## GIT2, Glycerophosphodiester transporter GIT2, Candida albicans

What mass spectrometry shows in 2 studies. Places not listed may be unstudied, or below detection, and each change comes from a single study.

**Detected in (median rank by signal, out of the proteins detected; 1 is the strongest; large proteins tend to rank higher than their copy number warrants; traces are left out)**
cultured cells [#2600 of 4300 (1 study)]

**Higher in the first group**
Candida albicans SC5314 cells | Lee medium vs YNB minimal medium | quantified only in Lee (n=4)
Candida albicans SC5314 cells | Spider medium vs YNB minimal medium | quantified only in Spider (n=4)
Candida albicans cells | gid4 deletion vs wild type, 15 min copper stress | 1.6× (n=3)